## Arabidopsis thaliana At2g21385, unknown protein.

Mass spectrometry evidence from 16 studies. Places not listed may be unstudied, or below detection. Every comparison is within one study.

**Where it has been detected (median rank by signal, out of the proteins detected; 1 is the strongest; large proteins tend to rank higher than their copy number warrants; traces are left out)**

seedling — rank 1300 of 4100 (8 studies, middle half 1100 to 1400)
leaf epidermis (Arabidopsis thaliana with Fusarium graminearum) — rank 1200 of 3600 (1 study)
seedling (Arabidopsis thaliana with Actinacidiphila cocklensis) — rank 1000 of 2400 (1 study)
seedling (Arabidopsis thaliana with Actinacidiphila bryophytorum) — rank 1100 of 2400 (1 study)
leaf epidermis — rank 1400 of 3700 (1 study)
leaf — rank 1200 of 2800 (5 studies, 1100 to 1300)

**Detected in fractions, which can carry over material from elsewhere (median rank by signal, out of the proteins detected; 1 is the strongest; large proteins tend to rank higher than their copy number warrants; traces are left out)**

leaf, membranes — rank 290 of 1500 (1 study)

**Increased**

whole seedlings of Arabidopsis thaliana Col-0 grown 3 days in the dark; 48 h white light vs 0 h (etiolated): 1.8x (n=3)
whole seedlings of Arabidopsis thaliana Col-0 grown 3 days in the dark; 72 h white light vs 0 h (etiolated): 2x (n=3)
whole seedlings of Arabidopsis thaliana Col-0 grown 3 days in the dark; 96 h white light vs 0 h (etiolated): 2.2x (n=3)

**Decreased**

Arabidopsis thaliana Col-0 plants; nitrogen starvation vs control with nitrogen: 1.6x (n=4)
Arabidopsis thaliana plants; carbon starvation vs control with carbon, in atg5 knockout: 1.7x (n=4)
Arabidopsis thaliana plants; nitrogen starvation vs control with nitrogen, in atg5 knockout: 2.1x (n=4)
Arabidopsis thaliana plants; nitrogen starvation vs control with nitrogen, in atg7 knockout: 2x (n=4); this study has 2 more such comparisons